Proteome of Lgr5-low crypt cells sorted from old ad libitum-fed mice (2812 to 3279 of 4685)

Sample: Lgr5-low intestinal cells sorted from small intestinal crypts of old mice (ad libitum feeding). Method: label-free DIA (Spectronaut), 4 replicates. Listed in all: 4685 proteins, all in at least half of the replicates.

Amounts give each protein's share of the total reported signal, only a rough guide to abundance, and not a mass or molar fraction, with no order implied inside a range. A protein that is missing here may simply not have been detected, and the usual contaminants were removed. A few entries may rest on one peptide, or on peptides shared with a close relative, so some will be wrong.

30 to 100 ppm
• Abcg2 (Broad substrate specificity ATP-binding cassette transporter ABCG2)
• Abhd12 (Lysophosphatidylserine lipase ABHD12)
• Acot11 (Acyl-coenzyme A thioesterase 11)
• Adprh (ADP-ribosylhydrolase ARH1)
• Adprs (ADP-ribosylhydrolase ARH3)
• Afg1l (AFG1-like ATPase)
• Agpat3 (1-acyl-sn-glycerol-3-phosphate acyltransferase gamma)
• Akap1 (A-kinase anchor protein 1, mitochondrial)
• Aldh7a1 (Alpha-aminoadipic semialdehyde dehydrogenase)
• Ano10 (Anoctamin-10)
• Armc8 (Armadillo repeat-containing protein 8)
• Atg4b (Cysteine protease ATG4B)
• Bag1 (BAG family molecular chaperone regulator 1)
• Bcl2l13 (Bcl-2-like protein 13)
• Bcs1l (Mitochondrial chaperone BCS1)
• Bnip1 (Vesicle transport protein SEC20)
• Brd3 (Bromodomain-containing protein 3)
• Cant1 (Soluble calcium-activated nucleotidase 1)
• Ccdc22 (Coiled-coil domain-containing protein 22)
• Cd81 (CD81 antigen)
• Cdhr5 (Cadherin-related family member 5)
• Cfap20 (Cilia- and flagella-associated protein 20)
• Chpt1 (Cholinephosphotransferase 1)
• Cnot2 (CCR4-NOT transcription complex subunit 2)
• Coq4 (Ubiquinone biosynthesis protein COQ4 homolog, mitochondrial)
• Cox6a1 (Cytochrome c oxidase subunit 6A1, mitochondrial)
• Cox7a2l (Cytochrome c oxidase subunit 7A2-like, mitochondrial)
• Crnkl1 (Crooked neck-like protein 1)
• Cryzl1 (Quinone oxidoreductase-like protein 1)
• Csrp1 (Cysteine and glycine-rich protein 1)
• Cyp2d26 (Cytochrome P450 2D26)
• Dcun1d1 (DCN1-like protein 1)
• Dtd2 (D-aminoacyl-tRNA deacylase 2)
• Ensa (Alpha-endosulfine)
• Esyt1 (Extended synaptotagmin-1)
• Fadd (FAS-associated death domain protein)
• Fam83h (Protein FAM83H)
• Fam91a1 (Protein FAM91A1)
• Fdxr (NADPH:adrenodoxin oxidoreductase, mitochondrial)
• Fkbp11 (Peptidyl-prolyl cis-trans isomerase FKBP11)
• Gabpa (GA-binding protein alpha chain)
• Gatb (Glutamyl-tRNA(Gln) amidotransferase subunit B, mitochondrial)
• Gnaq (Guanine nucleotide-binding protein G(q) subunit alpha)
• Golga5 (Golgin subfamily A member 5)
• Gosr1 (Golgi SNAP receptor complex member 1)
• Gosr2 (Golgi SNAP receptor complex member 2)
• Grb7 (Growth factor receptor-bound protein 7)
• Gsdme (Gasdermin-E)
• Gsk3b (Glycogen synthase kinase-3 beta)
• Guk1 (Guanylate kinase)
• Hirip3 (HIRA-interacting protein 3)
• Hpf1 (Histone PARylation factor 1)
• Hsdl2 (Hydroxysteroid dehydrogenase-like protein 2)
• Hspa13 (Heat shock 70 kDa protein 13)
• Ifi30 (Gamma-interferon-inducible lysosomal thiol reductase)
• Ints3 (Integrator complex subunit 3)
• Irf2bp1 (Interferon regulatory factor 2-binding protein 1)
• Kcmf1 (E3 ubiquitin-protein ligase KCMF1)
• Kdsr (3-ketodihydrosphingosine reductase)
• Kgd4 (Alpha-ketoglutarate dehydrogenase component 4)
• Kiaa0319l (Dyslexia-associated protein KIAA0319-like protein)
• Lemd2 (LEM domain-containing protein 2)
• Map2k3 (Dual specificity mitogen-activated protein kinase kinase 3)
• Mapk14 (Mitogen-activated protein kinase 14)
• Mcmbp (Mini-chromosome maintenance complex-binding protein)
• Mgat3 (Beta-1,4-mannosyl-glycoprotein 4-beta-N-acetylglucosaminyltransferase)
• Mme (Neprilysin)
• Mpi (Mannose-6-phosphate isomerase)
• Mrpl10 (Large ribosomal subunit protein uL10m)
• Mrpl3 (Large ribosomal subunit protein uL3m)
• Mrpl47 (Large ribosomal subunit protein uL29m)
• Mtfp1 (Mitochondrial fission process protein 1)
• Mtnd4 (NADH-ubiquinone oxidoreductase chain 4)
• Naa35 (N-alpha-acetyltransferase 35, NatC auxiliary subunit)
• Nceh1 (Neutral cholesterol ester hydrolase 1)
• Ndufaf1 (Complex I intermediate-associated protein 30, mitochondrial)
• Ndufaf4 (NADH dehydrogenase [ubiquinone] 1 alpha subcomplex assembly factor 4)
• Nedd4l (E3 ubiquitin-protein ligase NEDD4-like)
• Noc2l (Nucleolar complex protein 2 homolog)
• Nop16 (Nucleolar protein 16)
• Npepl1 (Probable aminopeptidase NPEPL1)
• Nploc4 (Nuclear protein localization protein 4 homolog)
• Nsa2 (Ribosome biogenesis protein NSA2 homolog)
• Nup214 (Nuclear pore complex protein Nup214)
• Osgep (tRNA N6-adenosine threonylcarbamoyltransferase)
• Paf1 (RNA polymerase II-associated factor 1 homolog)
• Pafah2 (Platelet-activating factor acetylhydrolase 2, cytoplasmic)
• Pctp (Phosphatidylcholine transfer protein)
• Pigu (GPI-anchor transamidase component PIGU)
• Pik3r1 (Phosphatidylinositol 3-kinase regulatory subunit alpha)
• Pld1 (Phospholipase D1)
• Plekha7 (Pleckstrin homology domain-containing family A member 7)
• Pm20d1 (N-fatty-acyl-amino acid synthase/hydrolase PM20D1)
• Polr2h (DNA-directed RNA polymerases I, II, and III subunit RPABC3)
• Polr2i (DNA-directed RNA polymerase II subunit RPB9)
• Ppan (Suppressor of SWI4 1 homolog)
• Ppil3 (Peptidyl-prolyl cis-trans isomerase-like 3)
• Ppip5k2 (Inositol hexakisphosphate and diphosphoinositol-pentakisphosphate kinase 2)
• Ppp1r12a (Protein phosphatase 1 regulatory subunit 12A)
• Ppp2r5c (Serine/threonine-protein phosphatase 2A 56 kDa regulatory subunit gamma isoform)
• Prkca (Protein kinase C alpha type)
• Prp4k (Serine/threonine-protein kinase PRP4 homolog)
• Prxl2b (Prostamide/prostaglandin F synthase)
• Psme3ip1 (PSME3-interacting protein)
• Psmg3 (Proteasome assembly chaperone 3)
• Ptgfrn (Prostaglandin F2 receptor negative regulator)
• Qtrt2 (Queuine tRNA-ribosyltransferase accessory subunit 2)
• Rab5b (Ras-related protein Rab-5B)
• Ranbp9 (Ran-binding protein 9)
• Rdh12 (Retinol dehydrogenase 12)
• Reg3b (Regenerating islet-derived protein 3-beta)
• Rnaseh2a (Ribonuclease H2 subunit A)
• Rnf213 (E3 ubiquitin-protein ligase RNF213)
• Rraga (Ras-related GTP-binding protein A)
• RtcA (RNA 3'-terminal phosphate cyclase)
• Rtn4ip1 (NAD(P)H oxidoreductase RTN4IP1, mitochondrial)
• Sbno1 (Protein strawberry notch homolog 1)
• Scamp1 (Secretory carrier-associated membrane protein 1)
• Scfd2 (Sec1 family domain-containing protein 2)
• Scrib (Protein scribble homolog)
• Sdf4 (45 kDa calcium-binding protein)
• Slc12a7 (Solute carrier family 12 member 7)
• Slc33a1 (Acetyl-coenzyme A transporter 1)
• Slc44a4 (Choline transporter-like protein 4)
• Slc67a1 (Solute carrier family 22 member 18)
• Smpdl3a (Cyclic GMP-AMP phosphodiesterase SMPDL3A)
• Sorbs2 (Sorbin and SH3 domain-containing protein 2)
• Spryd7 (SPRY domain-containing protein 7)
• Srek1 (Splicing regulatory glutamine/lysine-rich protein 1)
• Stat3 (Signal transducer and activator of transcription 3)
• Strbp (Spermatid perinuclear RNA-binding protein)
• Strn4 (Striatin-4)
• Stx5 (Syntaxin-5)
• Surf1 (Surfeit locus protein 1)
• Tbcd (Tubulin-specific chaperone D)
• Tcof1 (Treacle protein)
• Timm8b (Mitochondrial import inner membrane translocase subunit Tim8 B)
• Tle3 (Transducin-like enhancer protein 3)
• Tmx3 (Protein disulfide-isomerase TMX3)
• Tor1aip2 (Torsin-1A-interacting protein 2)
• Trappc1 (Trafficking protein particle complex subunit 1)
• Trappc4 (Trafficking protein particle complex subunit 4)
• Trappc5 (Trafficking protein particle complex subunit 5)
• Trip12 (E3 ubiquitin-protein ligase TRIP12)
• Trpm4 (Transient receptor potential cation channel subfamily M member 4)
• Tsen34 (tRNA-splicing endonuclease subunit Sen34)
• Tspan15 (Tetraspanin-15)
• Tspo (Translocator protein)
• Tsr2 (Pre-rRNA-processing protein TSR2 homolog)
• Tut1 (Speckle targeted PIP5K1A-regulated poly(A) polymerase)
• Txlna (Alpha-taxilin)
• Txn2 (Thioredoxin, mitochondrial)
• Txnrd2 (Thioredoxin reductase 2, mitochondrial)
• Uba3 (NEDD8-activating enzyme E1 catalytic subunit)
• Ube3a (Ubiquitin-protein ligase E3A)
• Uck2 (Uridine-cytidine kinase 2)
• Ufsp2 (Ufm1-specific protease 2)
• Uqcc3 (Ubiquinol-cytochrome-c reductase complex assembly factor 3)
• Vars2 (Valine--tRNA ligase, mitochondrial)
• Vbp1 (Prefoldin subunit 3)
• Wasl (Actin nucleation-promoting factor WASL)
• Zbtb8os (Protein archease)
• Zc3h11a (Zinc finger CCCH domain-containing protein 11A)

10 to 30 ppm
• Abhd16a (Phosphatidylserine lipase ABHD16A)
• Abr (Active breakpoint cluster region-related protein)
• Acaca (Acetyl-CoA carboxylase 1)
• Actr10 (Actin-related protein 10)
• Acyp1 (Acylphosphatase-1)
• Ada (Adenosine deaminase)
• Agfg1 (Arf-GAP domain and FG repeat-containing protein 1)
• Ago2 (Protein argonaute-2)
• Agps (Alkyldihydroxyacetonephosphate synthase, peroxisomal)
• Ahctf1 (Protein ELYS)
• Ahcyl1 (S-adenosylhomocysteine hydrolase-like protein 1)
• Alcam (CD166 antigen)
• Ankrd17 (Ankyrin repeat domain-containing protein 17)
• Anks4b (Ankyrin repeat and SAM domain-containing protein 4B)
• Arfgap1 (ADP-ribosylation factor GTPase-activating protein 1)
• Arfgef2 (Brefeldin A-inhibited guanine nucleotide-exchange protein 2)
• Arhgef7 (Rho guanine nucleotide exchange factor 7)
• Armc1 (Armadillo repeat-containing protein 1)
• Aspscr1 (Tether containing UBX domain for GLUT4)
• Atg7 (Ubiquitin-like modifier-activating enzyme ATG7)
• Atp6v0a1 (V-type proton ATPase 116 kDa subunit a 1)
• Atp6v0a2 (V-type proton ATPase 116 kDa subunit a 2)
• Atp6v1c1 (V-type proton ATPase subunit C 1)
• Atrx (Transcriptional regulator ATRX)
• Bacc1 (BPTF-associated chromatin complex component 1)
• Birc6 (Dual E2 ubiquitin-conjugating enzyme/E3 ubiquitin-protein ligase BIRC6)
• Brk1 (Protein BRICK1)
• Btnl1 (Butyrophilin-like protein 1)
• Ca8 (Carbonic anhydrase-related protein)
• Ccdc6 (Coiled-coil domain-containing protein 6)
• Ccdc9 (Coiled-coil domain-containing protein 9)
• Cdc40 (Pre-mRNA-processing factor 17)
• Cdcp1 (CUB domain-containing protein 1)
• Cdk5rap3 (CDK5 regulatory subunit-associated protein 3)
• Cdk9 (Cyclin-dependent kinase 9)
• Cdkn1b (Cyclin-dependent kinase inhibitor 1B)
• Cdkn2aip (CDKN2A-interacting protein)
• Cds1 (Phosphatidate cytidylyltransferase 1)
• Ceacam1 (Cell adhesion molecule CEACAM1)
• Chchd1 (Small ribosomal subunit protein mS37)
• Chchd6 (MICOS complex subunit Mic25)
• Chchd7 (Coiled-coil-helix-coiled-coil-helix domain-containing protein 7)
• Chek2 (Serine/threonine-protein kinase Chk2)
• Chmp5 (Charged multivesicular body protein 5)
• Chp1 (Calcineurin B homologous protein 1)
• Ciao2b (Cytosolic iron-sulfur assembly component 2B)
• Cib1 (Calcium and integrin-binding protein 1)
• Clcc1 (Chloride channel CLIC-like protein 1)
• Clic4 (Chloride intracellular channel protein 4)
• Cmc2 (COX assembly mitochondrial protein 2 homolog)
• Cmtm4 (CKLF-like MARVEL transmembrane domain-containing protein 4)
• Coa5 (Cytochrome c oxidase assembly factor 5)
• Cog1 (Conserved oligomeric Golgi complex subunit 1)
• Cog6 (Conserved oligomeric Golgi complex subunit 6)
• Colgalt1 (Procollagen galactosyltransferase 1)
• Commd10 (COMM domain-containing protein 10)
• Commd2 (COMM domain-containing protein 2)
• Commd3 (COMM domain-containing protein 3)
• Cr1l (Complement component receptor 1-like protein)
• Cstf1 (Cleavage stimulation factor subunit 1)
• Ctcf (Transcriptional repressor CTCF)
• Ctdp1 (RNA polymerase II subunit A C-terminal domain phosphatase)
• Ctsc (Dipeptidyl peptidase 1)
• Cux1 (Protein CASP)
• Cwc22 (Pre-mRNA-splicing factor CWC22 homolog)
• Cybc1 (Cytochrome b-245 chaperone 1)
• Cyp20a1 (Cytochrome P450 20A1)
• Cyp2b10 (Cytochrome P450 2B10)
• Czib (CXXC motif containing zinc binding protein)
• Dag1 (Dystroglycan 1)
• Dcaf13 (DDB1- and CUL4-associated factor 13)
• Dcaf8 (DDB1- and CUL4-associated factor 8)
• Dcxr (L-xylulose reductase)
• Ddrgk1 (DDRGK domain-containing protein 1)
• Ddx56 (Probable ATP-dependent RNA helicase DDX56)
• Dennd4c (DENN domain-containing protein 4C)
• Dguok (Deoxyguanosine kinase, mitochondrial)
• Dhodh (Dihydroorotate dehydrogenase (quinone), mitochondrial)
• Dhx32 (Putative pre-mRNA-splicing factor ATP-dependent RNA helicase DHX32)
• Dmap1 (DNA methyltransferase 1-associated protein 1)
• Dock1 (Dedicator of cytokinesis protein 1)
• Dock7 (Dedicator of cytokinesis protein 7)
• Drap1 (Dr1-associated corepressor)
• Dynll1 (Dynein light chain 1, cytoplasmic)
• Dyrk1a (Dual specificity tyrosine-phosphorylation-regulated kinase 1A)
• Echdc2 (Enoyl-CoA hydratase domain-containing protein 2, mitochondrial)
• Ect2 (Protein ECT2)
• Edc3 (Enhancer of mRNA-decapping protein 3)
• Eif2ak2 (Interferon-induced, double-stranded RNA-activated protein kinase)
• Eif2b2 (Translation initiation factor eIF2B subunit beta)
• Eipr1 (EARP and GARP complex-interacting protein 1)
• Enpp4 (Bis(5'-adenosyl)-triphosphatase enpp4)
• Entpd5 (Ectonucleoside triphosphate diphosphohydrolase 5)
• Eps15l1 (Epidermal growth factor receptor substrate 15-like 1)
• Ergic3 (Endoplasmic reticulum-Golgi intermediate compartment protein 3)
• Erlin1 (Erlin-1)
• Exog (Nuclease EXOG, mitochondrial)
• Flii (Protein flightless-1 homolog)
• Foxk1 (Forkhead box protein K1)
• Fto (Alpha-ketoglutarate-dependent dioxygenase FTO)
• Ftsj3 (pre-rRNA 2'-O-ribose RNA methyltransferase FTSJ3)
• Fundc2 (FUN14 domain-containing protein 2)
• Gaa (Lysosomal alpha-glucosidase)
• Galns (N-acetylgalactosamine-6-sulfatase)
• Gata4 (Transcription factor GATA-4)
• Gatd1 (Glutamine amidotransferase-like class 1 domain-containing protein 1)
• Gcsh (Glycine cleavage system H protein, mitochondrial)
• Ggact (Gamma-glutamylaminecyclotransferase)
• Gns (N-acetylglucosamine-6-sulfatase)
• Golim4 (Golgi integral membrane protein 4)
• Golph3 (Golgi phosphoprotein 3)
• Grn (Progranulin)
• Grsf1 (G-rich sequence factor 1)
• Gtf3c1 (General transcription factor 3C polypeptide 1)
• Gucy2c (Guanylyl cyclase C)
• Guf1 (Translation factor Guf1, mitochondrial)
• Hccs (Holocytochrome c-type synthase)
• Hells (Lymphocyte-specific helicase)
• Hsbp1 (Heat shock factor-binding protein 1)
• Htatip2 (Protein HTATIP2)
• Igf2r (Cation-independent mannose-6-phosphate receptor)
• Igkv6-17 (Immunoglobulin kappa chain variable 6-17)
• Inppl1 (Phosphatidylinositol 3,4,5-trisphosphate 5-phosphatase 2)
• Ints5 (Integrator complex subunit 5)
• Ints9 (Integrator complex subunit 9)
• Itpk1 (Inositol-tetrakisphosphate 1-kinase)
• Iws1 (Protein IWS1 homolog)
• Kcnq1 (Potassium voltage-gated channel subfamily KQT member 1)
• Kdm3b (Lysine-specific demethylase 3B)
• Kpna1 (Importin subunit alpha-5)
• Kras (GTPase KRas)
• Lage3 (EKC/KEOPS complex subunit Lage3)
• Lamtor3 (Ragulator complex protein LAMTOR3)
• Lancl1 (Glutathione S-transferase LANCL1)
• Larp4b (La-related protein 4B)
• Lgals3 (Galectin-3)
• Lhpp (Phospholysine phosphohistidine inorganic pyrophosphate phosphatase)
• Lmf2 (Lipase maturation factor 2)
• Lnpk (Endoplasmic reticulum junction formation protein lunapark)
• Lrpap1 (Alpha-2-macroglobulin receptor-associated protein)
• Lsm12 (Protein LSM12)
• Lsm14b (Protein LSM14 homolog B)
• Macf1 (Microtubule-actin cross-linking factor 1, isoforms 1/2/3/4)
• Maip1 (m-AAA protease-interacting protein 1, mitochondrial)
• Marchf5 (E3 ubiquitin-protein ligase MARCHF5)
• Mboat7 (Membrane-bound acylglycerophosphatidylinositol O-acyltransferase MBOAT7)
• Mettl8 (tRNA N(3)-cytidine methyltransferase METTL8, mitochondrial)
• Mink1 (Misshapen-like kinase 1)
• Mlst8 (Target of rapamycin complex subunit LST8)
• Morf4l2 (Mortality factor 4-like protein 2)
• Mrpl34 (Large ribosomal subunit protein bL34m)
• Mrpl53 (Large ribosomal subunit protein mL53)
• Mrps10 (Small ribosomal subunit protein uS10m)
• Mrps25 (Small ribosomal subunit protein mS25)
• Mrrf (Ribosome-recycling factor, mitochondrial)
• Msi1 (RNA-binding protein Musashi homolog 1)
• mt-Co3 (Cytochrome c oxidase subunit 3)
• Mtif2 (Translation initiation factor IF-2, mitochondrial)
• Mtor (Serine/threonine-protein kinase mTOR)
• Mtres1 (Mitochondrial transcription rescue factor 1)
• Myo18a (Unconventional myosin-XVIIIa)
• Nacc1 (Nucleus accumbens-associated protein 1)
• Nanp (N-acylneuraminate-9-phosphatase)
• Nat2 (Arylamine N-acetyltransferase 2)
• Nbn (Nibrin)
• Nck2 (Cytoplasmic protein NCK2)
• Nelfcd (Negative elongation factor D)
• Nfib (Nuclear factor 1 B-type)
• Nhlrc2 (NHL repeat-containing protein 2)
• Nip7 (60S ribosome subunit biogenesis protein NIP7 homolog)
• Noa1 (Nitric oxide-associated protein 1)
• Nob1 (RNA-binding protein NOB1)
• Nol11 (Nucleolar protein 11)
• Nol6 (Nucleolar protein 6)
• Nol7 (U3 small nucleolar RNA-associated protein NOL7)
• Nr3c1 (Glucocorticoid receptor)
• Nt5c3b (7-methylguanosine phosphate-specific 5'-nucleotidase)
• Nts (Neurotensin/neuromedin N)
• Nubpl (Iron-sulfur cluster transfer protein NUBPL)
• Nudt7 (Peroxisomal coenzyme A diphosphatase NUDT7)
• Nufip2 (FMR1-interacting protein NUFIP2)
• Nup43 (Nucleoporin Nup43)
• Oard1 (ADP-ribose glycohydrolase OARD1)
• Ogfr (Opioid growth factor receptor)
• P01631 (Ig kappa chain V-II region 26-10)
• P06330 (Ig heavy chain V region AC38 205.12)
• Pawr (PRKC apoptosis WT1 regulator protein)
• Pbrm1 (Protein polybromo-1)
• Pcnt (Pericentrin)
• Pcyox1l (Prenylcysteine oxidase 1-like)
• Pcyt1a (Choline-phosphate cytidylyltransferase A)
• Pdk2 ([Pyruvate dehydrogenase (acetyl-transferring)] kinase isozyme 2, mitochondrial)
• Pex19 (Peroxisomal biogenesis factor 19)
• Pgap1 (GPI inositol-deacylase)
• Pi4k2a (Phosphatidylinositol 4-kinase type 2-alpha)
• Pkd1l1 (Polycystin-1-like protein 1)
• Pkn1 (Serine/threonine-protein kinase N1)
• Pola2 (DNA polymerase alpha subunit B)
• Ppp1r10 (Serine/threonine-protein phosphatase 1 regulatory subunit 10)
• Ppp2r1b (Serine/threonine-protein phosphatase 2A 65 kDa regulatory subunit A beta isoform)
• Ppp2r5e (Serine/threonine-protein phosphatase 2A 56 kDa regulatory subunit epsilon isoform)
• Ppp4r1 (Serine/threonine-protein phosphatase 4 regulatory subunit 1)
• Prc1 (Protein regulator of cytokinesis 1)
• Prkar1a (cAMP-dependent protein kinase type I-alpha regulatory subunit)
• Prkci (Protein kinase C iota type)
• Prkra (Interferon-inducible double-stranded RNA-dependent protein kinase activator A)
• Prr15l (Proline-rich protein 15-like protein)
• Prrc2a (Protein PRRC2A)
• Psen1 (Presenilin-1)
• Ptpmt1 (Phosphatidylglycerophosphatase and protein-tyrosine phosphatase 1)
• Pwp1 (Periodic tryptophan protein 1 homolog)
• Qtrt1 (Queuine tRNA-ribosyltransferase catalytic subunit 1)
• Rab19 (Ras-related protein Rab-19)
• Raf1 (RAF proto-oncogene serine/threonine-protein kinase)
• Ranbp10 (Ran-binding protein 10)
• Rbm4 (RNA-binding protein 4)
• Rcn2 (Reticulocalbin-2)
• Rfk (Riboflavin kinase)
• Rhpn2 (Rhophilin-2)
• Rnf40 (E3 ubiquitin-protein ligase BRE1B)
• Rp2 (Protein XRP2)
• Rpl7l1 (Large ribosomal subunit protein uL30-like 1)
• Rrp7a (Ribosomal RNA-processing protein 7 homolog A)
• Rtf1 (RNA polymerase-associated protein RTF1 homolog)
• Rtn4 (Reticulon-4)
• Sars2 (Serine--tRNA ligase, mitochondrial)
• Scamp2 (Secretory carrier-associated membrane protein 2)
• Scamp3 (Secretory carrier-associated membrane protein 3)
• Sct (Secretin)
• Sdcbp (Syntenin-1)
• Seh1l (Nucleoporin SEH1)
• Sel1l (Protein sel-1 homolog 1)
• Sh2d4a (SH2 domain-containing protein 4A)
• Sh3bgrl2 (SH3 domain-binding glutamic acid-rich-like protein 2)
• Sigmar1 (Sigma non-opioid intracellular receptor 1)
• Sipa1l1 (Signal-induced proliferation-associated 1-like protein 1)
• Slc26a2 (Sulfate transporter)
• Slc2a3 (Solute carrier family 2, facilitated glucose transporter member 3)
• Slc35a1 (CMP-sialic acid transporter)
• Slc9a1 (Sodium/hydrogen exchanger 1)
• Smap (Small acidic protein)
• Smim24 (Small integral membrane protein 24)
• Smoc2 (SPARC-related modular calcium-binding protein 2)
• Spag7 (Sperm-associated antigen 7)
• Spryd4 (SPRY domain-containing protein 4)
• Sqstm1 (Sequestosome-1)
• Sra1 (Steroid receptor RNA activator 1)
• Ssu72 (RNA polymerase II subunit A C-terminal domain phosphatase SSU72)
• St14 (Suppressor of tumorigenicity 14 protein homolog)
• Stx18 (Syntaxin-18)
• Stx8 (Syntaxin-8)
• Surf6 (Surfeit locus protein 6)
• Swi5 (DNA repair protein SWI5 homolog)
• Szrd1 (SUZ RNA-binding domain-containing)
• Thoc5 (THO complex subunit 5 homolog)
• Thumpd3 (tRNA (guanine(6)-N(2))-methyltransferase THUMP3)
• Timm22 (Mitochondrial import inner membrane translocase subunit Tim22)
• Tm9sf1 (Transmembrane 9 superfamily member 1)
• Tma16 (Translation machinery-associated protein 16)
• Tmem126a (Transmembrane protein 126A)
• Tmem236 (Transmembrane protein 236)
• Tmem43 (Transmembrane protein 43)
• Tmem87a (Transmembrane protein 87A)
• Tnks1bp1 (182 kDa tankyrase-1-binding protein)
• Tor1aip1 (Torsin-1A-interacting protein 1)
• Tprkb (EKC/KEOPS complex subunit Tprkb)
• Trmt2a (tRNA (uracil-5-)-methyltransferase homolog A)
• Trmt6 (tRNA (adenine(58)-N(1))-methyltransferase non-catalytic subunit TRM6)
• Trmt61a (tRNA (adenine(58)-N(1))-methyltransferase catalytic subunit TRMT61A)
• Trp53i11 (Tumor protein p53-inducible protein 11)
• Tsc22d1 (TSC22 domain family protein 1)
• Ttc39a (Tetratricopeptide repeat protein 39A)
• Tut7 (Terminal uridylyltransferase 7)
• Ube2c (Ubiquitin-conjugating enzyme E2 C)
• Ube2g1 (Ubiquitin-conjugating enzyme E2 G1)
• Ubp1 (Upstream-binding protein 1)
• Upp1 (Uridine phosphorylase 1)
• Uprt (Uracil phosphoribosyltransferase homolog)
• Uqcc1 (Ubiquinol-cytochrome c reductase complex assembly factor 1)
• Uqcc4 (Ubiquinol-cytochrome c reductase complex assembly factor 4)
• Usf1/Usf2 (Upstream stimulatory factor 1)
• Vac14 (Protein VAC14 homolog)
• Vamp8 (Vesicle-associated membrane protein 8)
• Vdr (Vitamin D3 receptor)
• Vkorc1l1 (Vitamin K epoxide reductase complex subunit 1-like protein 1)
• Vps33b (Vacuolar protein sorting-associated protein 33B)
• Vps51 (Vacuolar protein sorting-associated protein 51 homolog)
• Vps53 (Vacuolar protein sorting-associated protein 53 homolog)
• Vrk3 (Serine/threonine-protein kinase VRK3)
• Vti1b (Vesicle transport through interaction with t-SNAREs homolog 1B)
• Wdr4 (tRNA (guanine-N(7)-)-methyltransferase non-catalytic subunit WDR4)
• Wdr46 (WD repeat-containing protein 46)
• Wdr55 (WD repeat-containing protein 55)
• Wdr82 (WD repeat-containing protein 82)
• Wipi2 (WD repeat domain phosphoinositide-interacting protein 2)
• Wls (Protein wntless homolog)
• Wrnip1 (ATPase WRNIP1)
• Yipf4 (Protein YIPF4)
• Ythdf1 (YTH domain-containing family protein 1)
• Zbtb7a (Zinc finger and BTB domain-containing protein 7A)
• Zfand6 (AN1-type zinc finger protein 6)
• Znf622 (Cytoplasmic 60S subunit biogenesis factor ZNF622)
• Znf638 (Zinc finger protein 638)
• Zpr1 (Zinc finger protein ZPR1)
• Zyx (Zyxin)